## Cecal metabolites in mice mono-colonized with Clostridium sporogenes versus germ-free mice

Germ-free adult male Swiss Webster mice were colonized with Clostridium sporogenes alone, and their cecal contents were compared with those of germ-free controls after four weeks. C. sporogenes gains energy by Stickland fermentation, in which one amino acid is oxidized while another is reduced. It also reduces aromatic amino acids, turning tryptophan into indolepropionic acid. Metabolites were measured by hydrophilic-interaction LC-MS in positive mode against authentic standards.

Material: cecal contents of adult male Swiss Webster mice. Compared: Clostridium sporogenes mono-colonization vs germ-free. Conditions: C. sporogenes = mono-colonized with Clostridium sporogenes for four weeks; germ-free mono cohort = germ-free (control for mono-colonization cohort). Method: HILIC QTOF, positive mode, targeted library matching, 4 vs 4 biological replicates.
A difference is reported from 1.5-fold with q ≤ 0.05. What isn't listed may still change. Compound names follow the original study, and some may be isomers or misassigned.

Of 80 compounds compared, 13 were higher and 17 lower in “C. sporogenes” than in “germ-free mono cohort”.

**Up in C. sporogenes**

| Compound | Fold | q |
| --- | --- | --- |
| Putrescine | 25-fold | 0.0002 |
| N,N-Dimethylglycine | 22-fold | 7e-06 |
| Indolepropionic acid | 14-fold | 0.0003 |
| Cadaverine | 9.4-fold | 0.0002 |
| Histamine | 6.3-fold | 4e-05 |
| Biliverdin | 5.6-fold | 4e-05 |
| Agmatine | 3.1-fold | 0.0002 |
| Ursocholic acid | 2.3-fold | 0.01 |
| Imidazoleacetic acid | 2.1-fold | 0.002 |
| Glutamic acid | 2-fold | 0.003 |
| Taurocholic acid | 1.7-fold | 0.003 |
| N-Methyl-aspartic acid | 1.7-fold | 0.008 |
| Tauroursodeoxycholic acid | 1.7-fold | 0.04 |

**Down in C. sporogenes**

| Name | Fold | q |
| --- | --- | --- |
| Proline | 14-fold | 5e-06 |
| Thiamine | 7.3-fold | 0.003 |
| Guanosine | 7-fold | 2e-05 |
| Deoxycytidine | 6.4-fold | 0.006 |
| Threonine | 4.9-fold | 0.0005 |
| Glucosamine | 3.7-fold | 4e-05 |
| 5-Methylcytosine | 3.5-fold | 0.0001 |
| Choline | 3-fold | 0.0008 |
| Glycine | 2.9-fold | 0.0008 |
| Serine | 2.8-fold | 0.0008 |
| Citrulline | 2.7-fold | 0.002 |
| Asparagine | 2.5-fold | 0.0002 |
| Glutamine | 2.3-fold | 0.001 |
| Ornithine | 1.9-fold | 0.01 |
| Carnitine | 1.8-fold | 0.03 |
| Histidine | 1.6-fold | 0.03 |
| Arginine | 1.5-fold | 0.03 |

Indolepropionic acid, a known product of C. sporogenes tryptophan metabolism, rises about 14-fold. Proline and glycine, both electron acceptors in Stickland fermentation, are depleted, along with several other amino acids. The polyamines putrescine and cadaverine increase.